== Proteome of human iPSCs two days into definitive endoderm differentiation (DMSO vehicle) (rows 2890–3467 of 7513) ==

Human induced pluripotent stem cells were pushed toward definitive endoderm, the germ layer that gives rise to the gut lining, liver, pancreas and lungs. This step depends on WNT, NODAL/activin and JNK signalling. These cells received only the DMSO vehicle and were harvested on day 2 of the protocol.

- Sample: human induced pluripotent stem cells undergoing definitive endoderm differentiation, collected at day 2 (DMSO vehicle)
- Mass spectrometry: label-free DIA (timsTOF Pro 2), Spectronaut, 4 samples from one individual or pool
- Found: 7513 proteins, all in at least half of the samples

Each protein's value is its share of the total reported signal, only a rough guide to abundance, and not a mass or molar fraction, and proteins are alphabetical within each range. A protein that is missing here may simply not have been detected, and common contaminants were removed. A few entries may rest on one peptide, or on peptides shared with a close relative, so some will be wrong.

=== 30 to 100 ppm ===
Symbol,Name
AAR2,Protein AAR2 homolog
AARS2,"Alanine--tRNA ligase, mitochondrial"
ABHD6,Monoacylglycerol lipase ABHD6
ABI2,Abl interactor 2
ACAD9,"Complex I assembly factor ACAD9, mitochondrial"
ACADSB,"Short/branched chain specific acyl-CoA dehydrogenase, mitochondrial"
ACOT8,Acyl-coenzyme A thioesterase 8
ACOX1,Peroxisomal acyl-coenzyme A oxidase 1
AGPAT4,1-acyl-sn-glycerol-3-phosphate acyltransferase delta
AGRN,Agrin
AHNAK,Neuroblast differentiation-associated protein AHNAK
AKAP8,A-kinase anchor protein 8
ALDH1B1,"Aldehyde dehydrogenase X, mitochondrial"
ALKBH5,RNA demethylase ALKBH5
ALMS1,Centrosome-associated protein ALMS1
AMIGO2,Amphoterin-induced protein 2
ANAPC2,Anaphase-promoting complex subunit 2
ANAPC5,Anaphase-promoting complex subunit 5
AP1S2,AP-1 complex subunit sigma-2
AP2S1,AP-2 complex subunit sigma
AP4M1,AP-4 complex subunit mu-1
APLP2,Amyloid beta precursor like protein 2
APP,Amyloid-beta precursor protein
ARFIP2,Arfaptin-2
ARG2,"Arginase-2, mitochondrial"
ARHGAP17,Rho GTPase-activating protein 17
ARHGAP31,Rho GTPase-activating protein 31
ARL6IP1,ADP-ribosylation factor-like protein 6-interacting protein 1
ARL6IP6,ADP-ribosylation factor-like protein 6-interacting protein 6
ASAH1,Acid ceramidase
ASRGL1,Isoaspartyl peptidase/L-asparaginase
ATF1,Cyclic AMP-dependent transcription factor ATF-1
ATL2,Atlastin-2
ATM,Serine-protein kinase ATM
ATN1,Atrophin-1
ATOX1,Copper transport protein ATOX1
ATP2C1,Calcium-transporting ATPase type 2C member 1
ATP6V1C1,V-type proton ATPase subunit C 1
ATP6V1D,V-type proton ATPase subunit D
ATRAID,All-trans retinoic acid-induced differentiation factor
ATRX,Transcriptional regulator ATRX
AUP1,Lipid droplet-regulating VLDL assembly factor AUP1
AURKAIP1,Small ribosomal subunit protein mS38
B4GALT3,"Beta-1,4-galactosyltransferase 3"
BAG5,BAG family molecular chaperone regulator 5
BAZ1B,Tyrosine-protein kinase BAZ1B
BCAM,Basal cell adhesion molecule
BCAP31,B-cell receptor-associated protein 31
BCKDHB,"2-oxoisovalerate dehydrogenase subunit beta, mitochondrial"
BCL2L1,Bcl-2-like protein 1
BCL7B,B-cell CLL/lymphoma 7 protein family member B
BET1,BET1 homolog
BIRC6,Dual E2 ubiquitin-conjugating enzyme/E3 ubiquitin-protein ligase BIRC6
BOD1L1,Biorientation of chromosomes in cell division protein 1-like 1
BPTF,Nucleosome-remodeling factor subunit BPTF
BRAP,BRCA1-associated protein
BRD2,Bromodomain-containing protein 2
BUD23,18S rRNA (guanine-N(7))-methyltransferase
C1orf226,Uncharacterized protein C1orf226
CACNA2D1,Voltage-dependent calcium channel subunit alpha-2/delta-1
CALB1,Calbindin
CAMK2G,Calcium/calmodulin-dependent protein kinase type II subunit gamma
CAP2,Adenylyl cyclase-associated protein 2
CARMIL1,F-actin-uncapping protein LRRC16A
CARS2,"Probable cysteine--tRNA ligase, mitochondrial"
CCDC137,Coiled-coil domain-containing protein 137
CCDC14,Coiled-coil domain-containing protein 14
CCDC59,Thyroid transcription factor 1-associated protein 26
CCNA2,Cyclin-A2
CCNB2,G2/mitotic-specific cyclin-B2
CDC20,Cell division cycle protein 20 homolog
CDC23,Cell division cycle protein 23 homolog
CDC40,Pre-mRNA-processing factor 17
CDC42BPB,Serine/threonine-protein kinase MRCK beta
CDC42EP1,Cdc42 effector protein 1
CDCA7L,Cell division cycle-associated 7-like protein
CEP57,Centrosomal protein of 57 kDa
CFAP298,Cilia- and flagella-associated protein 298
CFL2,Cofilin-2
CGGBP1,CGG triplet repeat-binding protein 1
CGNL1,Cingulin-like protein 1
CHD2,Chromodomain-helicase-DNA-binding protein 2
CHD8,Chromodomain-helicase-DNA-binding protein 8
CHMP1A,Charged multivesicular body protein 1a
CHMP3,Charged multivesicular body protein 3
CHMP4A,Charged multivesicular body protein 4a
CHMP4B,Charged multivesicular body protein 4b
CHP1,Calcineurin B homologous protein 1
CHURC1,Protein Churchill
CKAP2,Cytoskeleton-associated protein 2
CKS1B,Cyclin-dependent kinases regulatory subunit 1
CLPTM1L,Lipid scramblase CLPTM1L
CMBL,Carboxymethylenebutenolidase homolog
CMPK1,UMP-CMP kinase
CNNM4,Metal transporter CNNM4
CNOT7,CCR4-NOT transcription complex subunit 7
CNP,"2',3'-cyclic-nucleotide 3'-phosphodiesterase"
COA3,"Cytochrome c oxidase assembly factor 3 homolog, mitochondrial"
COG1,Conserved oligomeric Golgi complex subunit 1
COG6,Conserved oligomeric Golgi complex subunit 6
COIL,Coilin
COMTD1,Catechol O-methyltransferase domain-containing protein 1
COX16,"Cytochrome c oxidase assembly protein COX16 homolog, mitochondrial"
COX5B,"Cytochrome c oxidase subunit 5B, mitochondrial"
COX7A2,"Cytochrome c oxidase subunit 7A2, mitochondrial"
CPT2,"Carnitine O-palmitoyltransferase 2, mitochondrial"
CREB1,Cyclic AMP-responsive element-binding protein 1
CROCC,Rootletin
CSNK1D,Casein kinase I isoform delta
CTBP1,C-terminal-binding protein 1
CTSZ,Cathepsin Z
CTU2,Cytoplasmic tRNA 2-thiolation protein 2
CUTA,Protein CutA
CUTC,Copper homeostasis protein cutC homolog
CXCL12,Stromal cell-derived factor 1
CXorf38,Uncharacterized protein CXorf38
DAGLB,Diacylglycerol lipase-beta
DCAKD,Dephospho-CoA kinase domain-containing protein
DCPS,m7GpppX diphosphatase
DCTD,Deoxycytidylate deaminase
DCTN1,Dynactin subunit 1
DCTN5,Dynactin subunit 5
DDRGK1,DDRGK domain-containing protein 1
DDX28,Probable ATP-dependent RNA helicase DDX28
DDX51,ATP-dependent RNA helicase DDX51
DENND10,DENN domain-containing protein 10
DERA,Deoxyribose-phosphate aldolase
DHODH,"Dihydroorotate dehydrogenase (quinone), mitochondrial"
DHRS7B,Dehydrogenase/reductase SDR family member 7B
DHX33,ATP-dependent RNA helicase DHX33
DHX8,ATP-dependent RNA helicase DHX8
DICER1,Endoribonuclease Dicer
DIP2A,Disco-interacting protein 2 homolog A
DLG1,Disks large homolog 1
DMD,Dystrophin
DMPK,Myotonin-protein kinase
DNAJC16,DnaJ homolog subfamily C member 16
DNAJC2,DnaJ homolog subfamily C member 2
DNASE2,Deoxyribonuclease-2-alpha
DNPH1,5-hydroxymethyl-dUMP N-hydrolase
DOCK7,Dedicator of cytokinesis protein 7
DPF2,Zinc finger protein ubi-d4
DPH1,2-(3-amino-3-carboxypropyl)histidine synthase subunit 1
DPH5,Diphthine methyl ester synthase
DRG2,Developmentally-regulated GTP-binding protein 2
DST,Dystonin
DUS3L,tRNA-dihydrouridine(47) synthase [NAD(P)(+)]-like
DYM,Dymeclin
EEF1AKMT2,EEF1A lysine methyltransferase 2
EEF1AKMT4-ECE2,EEF1AKMT4-ECE2 readthrough transcript protein
EEFSEC,Selenocysteine-specific elongation factor
EIF1AD,Probable RNA-binding protein EIF1AD
ELOC,Elongin-C
ELP2,Elongator complex protein 2
EMC10,ER membrane protein complex subunit 10
ENDOG,"Endonuclease G, mitochondrial"
ENY2,Transcription and mRNA export factor ENY2
EP300,Histone acetyltransferase p300
EPHA1,Ephrin type-A receptor 1
EPHA5,Ephrin type-A receptor 5
EPS15L1,Epidermal growth factor receptor substrate 15-like 1
ERCC6L,DNA excision repair protein ERCC-6-like
ERVMER34-1,Endogenous retroviral envelope protein HEMO
ESRP2,Epithelial splicing regulatory protein 2
EXTL2,Exostosin-like 2
FAF2,FAS-associated factor 2
FAM118B,Protein FAM118B
FAM124A,Protein FAM124A
FAM169A,Soluble lamin-associated protein of 75 kDa
FBLIM1,Filamin-binding LIM protein 1
FCF1,rRNA-processing protein FCF1 homolog
FDX1,"Adrenodoxin, mitochondrial"
FIBP,Acidic fibroblast growth factor intracellular-binding protein
FIS1,Mitochondrial fission 1 protein
FMNL2,Formin-like protein 2
FNTA,Protein farnesyltransferase/geranylgeranyltransferase type-1 subunit alpha
FSTL1,Follistatin-related protein 1
FTH1,Ferritin heavy chain
G6PC3,Glucose-6-phosphatase 3
GALC,Galactocerebrosidase
GAMT,Guanidinoacetate N-methyltransferase
GAP43,Neuromodulin
GBF1,Golgi-specific brefeldin A-resistance guanine nucleotide exchange factor 1
GCDH,"Glutaryl-CoA dehydrogenase, mitochondrial"
GCLM,Glutamate--cysteine ligase regulatory subunit
GEMIN2,Gem-associated protein 2
GFER,FAD-linked sulfhydryl oxidase ALR
GGA2,ADP-ribosylation factor-binding protein GGA2
GGCX,Vitamin K-dependent gamma-carboxylase
GIT1,ARF GTPase-activating protein GIT1
GLA,Alpha-galactosidase A
GMDS,"GDP-mannose 4,6 dehydratase"
GOLGA3,Golgin subfamily A member 3
GOLGA7,Golgin subfamily A member 7
GPATCH2L,G patch domain-containing protein 2-like
GPN1,GPN-loop GTPase 1
GPRASP3,G protein-coupled receptor associated sorting protein 3
GRAMD1A,Protein Aster-A
GRIPAP1,GRIP1-associated protein 1
GSK3B,Glycogen synthase kinase-3 beta
GSPT2,Eukaryotic peptide chain release factor GTP-binding subunit ERF3B
GTF2A1,Transcription initiation factor IIA subunit 1
GTF2F2,General transcription factor IIF subunit 2
GTF2H2C,General transcription factor IIH subunit 2-like protein
GTPBP10,GTP-binding protein 10
GULP1,PTB domain-containing engulfment adapter protein 1
GYG1,Glycogenin-1
HACL1,2-hydroxyacyl-CoA lyase 1
HDHD5,Haloacid dehalogenase-like hydrolase domain-containing 5
HEATR6,HEAT repeat-containing protein 6
HEBP1,Heme-binding protein 1
HERC2,E3 ubiquitin-protein ligase HERC2
HIBCH,"3-hydroxyisobutyryl-CoA hydrolase, mitochondrial"
HIKESHI,Protein Hikeshi
HMGCR,3-hydroxy-3-methylglutaryl-coenzyme A reductase
HRAS,GTPase HRas
HSD11B2,11-beta-hydroxysteroid dehydrogenase type 2
HSD17B7,3-keto-steroid reductase/17-beta-hydroxysteroid dehydrogenase 7
IDH3B,"Isocitrate dehydrogenase [NAD] subunit beta, mitochondrial"
IFT22,Intraflagellar transport protein 22 homolog
IGFBP2,Insulin-like growth factor-binding protein 2
ILKAP,Integrin-linked kinase-associated serine/threonine phosphatase 2C
IMPDH1,Inosine-5'-monophosphate dehydrogenase 1
INTS10,Integrator complex subunit 10
INTS9,Integrator complex subunit 9
IQGAP2,Ras GTPase-activating-like protein IQGAP2
IQSEC1,IQ motif and SEC7 domain-containing protein 1
IRF2BP1,Interferon regulatory factor 2-binding protein 1
ISCA1,"Iron-sulfur cluster assembly 1 homolog, mitochondrial"
JTB,Protein JTB
KCTD16,BTB/POZ domain-containing protein KCTD16
KCTD5,BTB/POZ domain-containing protein KCTD5
KDM2A,Lysine-specific demethylase 2A
KDM4A,Lysine-specific demethylase 4A
KGD4,Alpha-ketoglutarate dehydrogenase component 4
KIF20B,Kinesin-like protein KIF20B
KIN,DNA/RNA-binding protein KIN17
KNOP1,Lysine-rich nucleolar protein 1
KNSTRN,Small kinetochore-associated protein
KRR1,KRR1 small subunit processome component homolog
L2HGDH,"L-2-hydroxyglutarate dehydrogenase, mitochondrial"
LACTB2,Endoribonuclease LACTB2
LAMTOR3,Ragulator complex protein LAMTOR3
LDLR,Low-density lipoprotein receptor
LEFTY1,Left-right determination factor 1
LEO1,RNA polymerase-associated protein LEO1
LGMN,Legumain
LIMD2,LIM domain-containing protein 2
LMAN2L,VIP36-like protein
LNPK,Endoplasmic reticulum junction formation protein lunapark
LPCAT3,Lysophospholipid acyltransferase 5
LRSAM1,E3 ubiquitin-protein ligase LRSAM1
LSM14A,Protein LSM14 homolog A
LSM14B,Protein LSM14 homolog B
LSM5,U6 snRNA-associated Sm-like protein LSm5
LSR,Lipolysis-stimulated lipoprotein receptor
LUC7L,Putative RNA-binding protein Luc7-like 1
MAD1L1,Mitotic spindle assembly checkpoint protein MAD1
MAN2A2,Alpha-mannosidase 2x
MAP1LC3B2/MAP1LC3B,Microtubule-associated protein 1 light chain 3 beta 2
MAP2K2,Dual specificity mitogen-activated protein kinase kinase 2
MARS2,"Methionine--tRNA ligase, mitochondrial"
MBD3,Methyl-CpG-binding domain protein 3
MBOAT7,Membrane-bound acylglycerophosphatidylinositol O-acyltransferase MBOAT7
MCC,Colorectal mutant cancer protein
MCRIP1,Mapk-regulated corepressor-interacting protein 1
MCU,"Calcium uniporter protein, mitochondrial"
MDK,Midkine
MED14,Mediator of RNA polymerase II transcription subunit 14
MED17,Mediator of RNA polymerase II transcription subunit 17
MED20,Mediator of RNA polymerase II transcription subunit 20
MED27,Mediator of RNA polymerase II transcription subunit 27
METAP2,Methionine aminopeptidase 2
METTL1,tRNA (guanine-N(7)-)-methyltransferase
METTL26,Methyltransferase-like 26
METTL3,N(6)-adenosine-methyltransferase catalytic subunit METTL3
METTL9,Protein-L-histidine N-pros-methyltransferase
MIA3,Transport and Golgi organization protein 1 homolog
MMAB,Corrinoid adenosyltransferase MMAB
MMUT,"Methylmalonyl-CoA mutase, mitochondrial"
MOB2,MOB kinase activator 2
MOV10,Helicase MOV-10
MPHOSPH10,U3 small nucleolar ribonucleoprotein protein MPP10
MPHOSPH6,M-phase phosphoprotein 6
MPV17L2,Mpv17-like protein 2
MRPL2,Large ribosomal subunit protein uL2m
MRPL20,Large ribosomal subunit protein bL20m
MRPL28,Large ribosomal subunit protein bL28m
MRPL40,Large ribosomal subunit protein mL40
MRPL57,Large ribosomal subunit protein mL63
MRPS10,Small ribosomal subunit protein uS10m
MRPS11,Small ribosomal subunit protein uS11m
MRPS16,Small ribosomal subunit protein bS16m
MRPS17,Small ribosomal subunit protein uS17m
MRPS2,Small ribosomal subunit protein uS2m
MRPS21,Small ribosomal subunit protein bS21m
MRPS25,Small ribosomal subunit protein mS25
MRPS35,Small ribosomal subunit protein mS35
MRPS5,Small ribosomal subunit protein uS5m
MSI2,RNA-binding protein Musashi homolog 2
MSMO1,Methylsterol monooxygenase 1
MT1B,Metallothionein-1B
MTF2,Metal-response element-binding transcription factor 2
MTOR,Serine/threonine-protein kinase mTOR
MYCBP2,E3 ubiquitin-protein ligase MYCBP2
MYO18A,Unconventional myosin-XVIIIa
MYO1E,Unconventional myosin-Ie
MYO6,Unconventional myosin-VI
MYSM1,Deubiquitinase MYSM1
NDC80,Kinetochore protein NDC80 homolog
NDUFAF3,NADH dehydrogenase [ubiquinone] 1 alpha subcomplex assembly factor 3
NDUFAF7,"Protein arginine methyltransferase NDUFAF7, mitochondrial"
NDUFB6,NADH dehydrogenase [ubiquinone] 1 beta subcomplex subunit 6
NECAP1,Adaptin ear-binding coat-associated protein 1
NELFE,Negative elongation factor E
NEU1,Sialidase-1
NIP7,60S ribosome subunit biogenesis protein NIP7 homolog
NME3,Nucleoside diphosphate kinase 3
NOA1,Nitric oxide-associated protein 1
NOCT,Nocturnin
NOL6,Nucleolar protein 6
NOP10,H/ACA ribonucleoprotein complex subunit 3
NPC1,NPC intracellular cholesterol transporter 1
NRF1,Nuclear respiratory factor 1
NRM,Nurim
NRP2,Neuropilin-2
NT5C,"5'(3')-deoxyribonucleotidase, cytosolic type"
NT5C3A,Cytosolic 5'-nucleotidase 3A
NUCB2,Nucleobindin-2
NUDCD3,NudC domain-containing protein 3
NUDT10,Diphosphoinositol polyphosphate phosphohydrolase 3-alpha
NUMB,Protein numb homolog
NVL,Nuclear valosin-containing protein-like
ORC2,Origin recognition complex subunit 2
OSBP,Oxysterol-binding protein 1
OSBPL8,Oxysterol-binding protein-related protein 8
OSBPL9,Oxysterol-binding protein-related protein 9
OSGEP,tRNA N6-adenosine threonylcarbamoyltransferase
OSTF1,Osteoclast-stimulating factor 1
OVCA2,Esterase OVCA2
OXCT1,"Succinyl-CoA:3-ketoacid coenzyme A transferase 1, mitochondrial"
PAAF1,Proteasomal ATPase-associated factor 1
PAK1IP1,p21-activated protein kinase-interacting protein 1
PARD3,Partitioning defective 3 homolog
PARD6B,Partitioning defective 6 homolog beta
PARP2,Poly [ADP-ribose] polymerase 2
PBX2,Pre-B-cell leukemia transcription factor 2
PC,"Pyruvate carboxylase, mitochondrial"
PCYT2,Ethanolamine-phosphate cytidylyltransferase
PDCD2,Programmed cell death protein 2
PDHX,"Pyruvate dehydrogenase protein X component, mitochondrial"
PDP1,"[Pyruvate dehydrogenase [acetyl-transferring]]-phosphatase 1, mitochondrial"
PEDS1,Plasmanylethanolamine desaturase 1
PFDN1,Prefoldin subunit 1
PFKFB2,"6-phosphofructo-2-kinase/fructose-2,6-bisphosphatase 2"
PGGT1B,Geranylgeranyl transferase type-1 subunit beta
PGPEP1,Pyroglutamyl-peptidase 1
PHIP,PH-interacting protein
PHLDB2,Pleckstrin homology-like domain family B member 2
PIBF1,Progesterone-induced-blocking factor 1
PICALM,Phosphatidylinositol-binding clathrin assembly protein
PIGS,GPI-anchor transamidase component PIGS
PIK3C3,Phosphatidylinositol 3-kinase catalytic subunit type 3
PIN4,Peptidyl-prolyl cis-trans isomerase NIMA-interacting 4
PINX1,PIN2/TERF1-interacting telomerase inhibitor 1
PITPNC1,Cytoplasmic phosphatidylinositol transfer protein 1
PITRM1,"Presequence protease, mitochondrial"
PLCL1/PLCL2,Inactive phospholipase C-like protein 1
PLEKHA1,Pleckstrin homology domain-containing family A member 1
PMEL,Melanocyte protein PMEL
PML,Protein PML
POFUT1,GDP-fucose protein O-fucosyltransferase 1
POGLUT2,Protein O-glucosyltransferase 2
POLA2,DNA polymerase alpha subunit B
POLD2,DNA polymerase delta subunit 2
POLDIP2,Polymerase delta-interacting protein 2
POLE2,DNA polymerase epsilon subunit 2
POLE3,DNA polymerase epsilon subunit 3
POLR2C,DNA-directed RNA polymerase II subunit RPB3
POLR3B,DNA-directed RNA polymerase III subunit RPC2
POLR3D,DNA-directed RNA polymerase III subunit RPC4
POLR3G,DNA-directed RNA polymerase III subunit RPC7
POLR3K,DNA-directed RNA polymerase III subunit RPC10
POP7,Ribonuclease P protein subunit p20
POU2F1,"POU domain, class 2, transcription factor 1"
PPCS,Phosphopantothenate--cysteine ligase
PPHLN1,Periphilin-1
PPIE,Peptidyl-prolyl cis-trans isomerase E
PPIL3,Peptidyl-prolyl cis-trans isomerase-like 3
PPP1R10,Serine/threonine-protein phosphatase 1 regulatory subunit 10
PPP1R2,Protein phosphatase inhibitor 2
PPP2R5E,Serine/threonine-protein phosphatase 2A 56 kDa regulatory subunit epsilon isoform
PPP4R3A,Serine/threonine-protein phosphatase 4 regulatory subunit 3A
PPT2,Lysosomal thioesterase PPT2
PRKACA,cAMP-dependent protein kinase catalytic subunit alpha
PRKD3,Serine/threonine-protein kinase D3
PRP4K,Serine/threonine-protein kinase PRP4 homolog
PRPF18,Pre-mRNA-splicing factor 18
PRPF38B,Pre-mRNA-splicing factor 38B
PSEN1,Presenilin-1
PSME3IP1,PSME3-interacting protein
PTCD1,"Pentatricopeptide repeat-containing protein 1, mitochondrial"
PTMS,Parathymosin
PTPN12,Tyrosine-protein phosphatase non-receptor type 12
PTPN9,Tyrosine-protein phosphatase non-receptor type 9
PUM2,Pumilio homolog 2
PURB,Transcriptional regulator protein Pur-beta
Q6ZSR9,Uncharacterized protein FLJ45252
QRICH1,Transcriptional regulator QRICH1
QTRT2,Queuine tRNA-ribosyltransferase accessory subunit 2
RACGAP1,Rac GTPase-activating protein 1
RAP2C,Ras-related protein Rap-2c
RARS2,"Probable arginine--tRNA ligase, mitochondrial"
RBFOX2,RNA binding protein fox-1 homolog 2
RBIS,Ribosomal biogenesis factor
RBM12B,RNA-binding protein 12B
RBM26,RNA-binding protein 26
RBM27,RNA-binding protein 27
RBM34,RNA-binding protein 34
RBM38,RNA-binding protein 38
RDH14,Retinol dehydrogenase 14
RERE,Arginine-glutamic acid dipeptide repeats protein
RESF1,Retroelement silencing factor 1
RETREG2,Reticulophagy regulator 2
RFC1,Replication factor C subunit 1
RFK,Riboflavin kinase
RIDA,2-iminobutanoate/2-iminopropanoate deaminase
RIOX1,Ribosomal oxygenase 1
RNF126,E3 ubiquitin-protein ligase RNF126
RNF40,E3 ubiquitin-protein ligase BRE1B
ROCK2,Rho-associated protein kinase 2
ROR2,Tyrosine-protein kinase transmembrane receptor ROR2
RP9,Retinitis pigmentosa 9 protein
RPAP1,RNA polymerase II-associated protein 1
RPP38,Ribonuclease P protein subunit p38
RPS15,Small ribosomal subunit protein uS19
RPS19BP1,Active regulator of SIRT1
RRAGA,Ras-related GTP-binding protein A
RSRP1,Arginine/serine-rich protein 1
RUFY1,RUN and FYVE domain-containing protein 1
RUSF1,RUS family member 1
SAP18,Histone deacetylase complex subunit SAP18
SAP30BP,SAP30-binding protein
SAR1B,Small COPII coat GTPase SAR1B
SCAMP4,Secretory carrier-associated membrane protein 4
SCARB1,Scavenger receptor class B member 1
SCML2,Sex comb on midleg-like protein 2
SCO1,"Protein SCO1 homolog, mitochondrial"
SDC1,Syndecan-1
SEC22B,Vesicle-trafficking protein SEC22b
SEC24B,Protein transport protein Sec24B
SEC61A2,Protein transport protein Sec61 subunit alpha isoform 2
SEPTIN3,Neuronal-specific septin-3
SERINC5,Serine incorporator 5
SERPINB1,Leukocyte elastase inhibitor
SFN,14-3-3 protein sigma
SFR1,Swi5-dependent recombination DNA repair protein 1 homolog
SFRP1,Secreted frizzled-related protein 1
SFXN2,Sideroflexin-2
SGPL1,Sphingosine-1-phosphate lyase 1
SGSH,N-sulphoglucosamine sulphohydrolase
SH3GLB1,Endophilin-B1
SHPK,Sedoheptulokinase
SIDT2,SID1 transmembrane family member 2
SIL1,Nucleotide exchange factor SIL1
SIX4,Homeobox protein SIX4
SKA1,SKA complex subunit 1
SKA3,Spindle and kinetochore-associated protein 3
SLC25A10,Mitochondrial dicarboxylate carrier
SLC29A1,Equilibrative nucleoside transporter 1
SLC30A1,Proton-coupled zinc antiporter SLC30A1
SLC30A7,Zinc transporter 7
SLC35B2,Adenosine 3'-phospho 5'-phosphosulfate transporter 1
SLC39A10,Zinc transporter ZIP10
SLC39A14,Metal cation symporter ZIP14
SLC44A2,Choline transporter-like protein 2
SMARCA1,SWI/SNF-related matrix-associated actin-dependent regulator of chromatin subfamily A member 1
SMG6,Telomerase-binding protein EST1A
SMG8,Nonsense-mediated mRNA decay factor SMG8
SMPDL3B,Acid sphingomyelinase-like phosphodiesterase 3b
SNAP23,Synaptosomal-associated protein 23
SNW1,SNW domain-containing protein 1
SNX4,Sorting nexin-4
SPAG9,C-Jun-amino-terminal kinase-interacting protein 4
SPARC,SPARC
SPINT2,Kunitz-type protease inhibitor 2
SRA1,Steroid receptor RNA activator 1
SRFBP1,Serum response factor-binding protein 1
STAG2,Cohesin subunit SA-2
STAM,Signal transducing adapter molecule 1
STEEP1,STING ER exit protein
STX3,Syntaxin-3
SUCLG2,"Succinate--CoA ligase [GDP-forming] subunit beta, mitochondrial"
SUGP1,SURP and G-patch domain-containing protein 1
SUPV3L1,"ATP-dependent RNA helicase SUPV3L1, mitochondrial"
TASOR,Protein TASOR
TATDN1,Deoxyribonuclease TATDN1
TBC1D23,TBC1 domain family member 23
TBRG4,FAST kinase domain-containing protein 4
TCF12,Transcription factor 12
TELO2,Telomere length regulation protein TEL2 homolog
TET1,Methylcytosine dioxygenase TET1
TFE3,Transcription factor E3
TGS1,Trimethylguanosine synthase
THADA,tRNA (32-2'-O)-methyltransferase regulator THADA
TIMELESS,Protein timeless homolog
TIPRL,TIP41-like protein
TMEM106B,Transmembrane protein 106B
TMEM167A,Protein kish-A
TMEM205,Transmembrane protein 205
TMEM254,Transmembrane protein 254
TMEM70,"Transmembrane protein 70, mitochondrial"
TMTC3,Protein O-mannosyl-transferase TMTC3
TNIK,TRAF2 and NCK-interacting protein kinase
TOLLIP,Toll-interacting protein
TOR1A,Torsin-1A
TPP1,Tripeptidyl-peptidase 1
TPST2,Protein-tyrosine sulfotransferase 2
TPX2,Targeting protein for Xklp2
TRABD,TraB domain-containing protein
TRAPPC12,Trafficking protein particle complex subunit 12
TRAPPC4,Trafficking protein particle complex subunit 4
TRAPPC5,Trafficking protein particle complex subunit 5
TRIM25,E3 ubiquitin/ISG15 ligase TRIM25
TRMT61A,tRNA (adenine(58)-N(1))-methyltransferase catalytic subunit TRMT61A
TSPAN6,Tetraspanin-6
TSR2,Pre-rRNA-processing protein TSR2 homolog
TTC9C,Tetratricopeptide repeat protein 9C
TTN,Titin
TUBG1,Tubulin gamma-1 chain
TUSC3,Dolichyl-diphosphooligosaccharide--protein glycosyltransferase subunit TUSC3
UBAP1,Ubiquitin-associated protein 1
UBE2A,Ubiquitin-conjugating enzyme E2 A
UBE2D2,Ubiquitin-conjugating enzyme E2 D2
UBE4A,Ubiquitin conjugation factor E4 A
UBL4A,Ubiquitin-like protein 4A
UBQLN2,Ubiquilin-2
UBR7,Putative E3 ubiquitin-protein ligase UBR7
UBXN4,UBX domain-containing protein 4
UFC1,Ubiquitin-fold modifier-conjugating enzyme 1
UQCR11,Cytochrome b-c1 complex subunit 10
URB1,Nucleolar pre-ribosomal-associated protein 1
URB2,Unhealthy ribosome biogenesis protein 2 homolog
USF1,Upstream stimulatory factor 1
USP24,Ubiquitin carboxyl-terminal hydrolase 24
USP47,Ubiquitin carboxyl-terminal hydrolase 47
USP8,Ubiquitin carboxyl-terminal hydrolase 8
UTP11,Probable U3 small nucleolar RNA-associated protein 11
VAC14,Protein VAC14 homolog
VPS33B,Vacuolar protein sorting-associated protein 33B
VWA8,von Willebrand factor A domain-containing protein 8
WASF1,Actin-binding protein WASF1
WASHC5,WASH complex subunit 5
WBP2,WW domain-binding protein 2
WDFY3,WD repeat and FYVE domain-containing protein 3
WDR74,WD repeat-containing protein 74
WLS,Protein wntless homolog
WNK1,Serine/threonine-protein kinase WNK1
XPC,DNA repair protein complementing XP-C cells
XPO4,Exportin-4
XPO6,Exportin-6
YIPF3,Protein YIPF3
YIPF4,Protein YIPF4
YY1,Transcriptional repressor protein YY1
ZBTB10,Zinc finger and BTB domain-containing protein 10
ZBTB8OS,Protein archease
ZC3H11A,Zinc finger CCCH domain-containing protein 11A
ZCCHC10,Zinc finger CCHC domain-containing protein 10
ZCCHC3,Zinc finger CCHC domain-containing protein 3
ZFAND1,AN1-type zinc finger protein 1
ZMYM3,Zinc finger MYM-type protein 3
ZNF462,Zinc finger protein 462
ZNF512,Zinc finger protein 512
ZNF625,Zinc finger protein 625
ZNF706,Zinc finger protein 706
ZNF93,Zinc finger protein 93
ZNG1A,Zinc-regulated GTPase metalloprotein activator 1A
ZW10,Centromere/kinetochore protein zw10 homolog